**Bordetella pertussis Two component response regulator (ompR)**

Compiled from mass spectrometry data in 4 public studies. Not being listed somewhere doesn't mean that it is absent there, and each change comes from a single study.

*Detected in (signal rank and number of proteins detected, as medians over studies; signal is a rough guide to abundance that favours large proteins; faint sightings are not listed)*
• cultured cells; rank 690 of 1500 (3 studies, 560 to 710)

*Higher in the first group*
• iron-depleted vs iron-replete medium, wild type [Bordetella pertussis Tohama I cultured in Steiner-Scholte medium]: 2.7x (n=4)
• iron-depleted vs iron-replete medium, hfq mutant [Bordetella pertussis Tohama I cultured in Steiner-Scholte medium]: 1.6x (n=4)

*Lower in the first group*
• hfq deletion vs wild type, both in iron-depleted medium [Bordetella pertussis Tohama I cultured in Steiner-Scholte medium]: 1.5x (n=4)
• RisR (BP3222) deletion vs wild type, both under virulent non-modulating conditions [Bordetella pertussis Tohama I cells grown in Stainer-Scholte medium]: 40x (n=5)